Title: Staphylococcus aureus SAUSA300_0839 NIF system FeS cluster assembly NifU C-terminal domain-containing protein

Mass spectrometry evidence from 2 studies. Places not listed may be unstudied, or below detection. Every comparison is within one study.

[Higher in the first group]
growth in milk vs growth on bovine serum — Staphylococcus aureus JE2 (MRSA) cultures grown on agar — 6.3x (n=5)

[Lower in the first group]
growth on bovine serum vs growth on BHI — Staphylococcus aureus JE2 (MRSA) cultures grown on agar — 320x (n=5)
growth in milk vs growth on BHI — Staphylococcus aureus JE2 (MRSA) cultures grown on agar — 44x (n=5)

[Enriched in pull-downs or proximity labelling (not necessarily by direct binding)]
probe Cl-PM-P1 10 µM vs DMSO — probe-labelled Staphylococcus aureus USA300 cells, avidin pull-down — 2.1x (n=4)